Title: Periplasmic solute-binding protein (smoM) in Bordetella pertussis [Q7VY71]

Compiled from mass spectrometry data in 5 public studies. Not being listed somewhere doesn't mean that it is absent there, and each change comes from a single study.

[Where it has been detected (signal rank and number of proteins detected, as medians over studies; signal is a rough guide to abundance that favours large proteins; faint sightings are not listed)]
• cultured cells	#96 of 1500 (4 studies, 37 to 250)

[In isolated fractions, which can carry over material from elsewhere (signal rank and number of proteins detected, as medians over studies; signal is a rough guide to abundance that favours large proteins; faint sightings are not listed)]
• cultured cells, culture medium	#19 of 710 (1 study)

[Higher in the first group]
• hfq deletion vs wild type, both in iron-replete medium [Bordetella pertussis Tohama I cultured in Steiner-Scholte medium]: 2.6-fold (n=4)
• hfq deletion vs wild type, both in iron-depleted medium [Bordetella pertussis Tohama I cultured in Steiner-Scholte medium]: 5.2-fold (n=4)
• 26 h vs 22 h of batch culture [Bordetella pertussis Tohama I cells from batch bioreactor cultures in chemically defined Stainer-Scholte-derived medium]: 1.5-fold (n=3)

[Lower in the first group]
• iron-depleted vs iron-replete medium, wild type [Bordetella pertussis Tohama I cultured in Steiner-Scholte medium]: 1.7-fold (n=4)
• JN1 rplN 5'-UTR mutant vs wild type [Bordetella pertussis Tohama I bacterial cells grown in Stainer-Scholte medium]: 2.2-fold (n=3)
• 18 h 45 min vs 12 h of batch culture [Bordetella pertussis Tohama I cells from batch bioreactor cultures in chemically defined Stainer-Scholte-derived medium]: 1.6-fold (n=3)
• 50 mM MgSO4 modulating conditions vs non-modulating conditions, in wild type [Bordetella pertussis Tohama I cells grown in Stainer-Scholte medium]: 2.6-fold (n=5)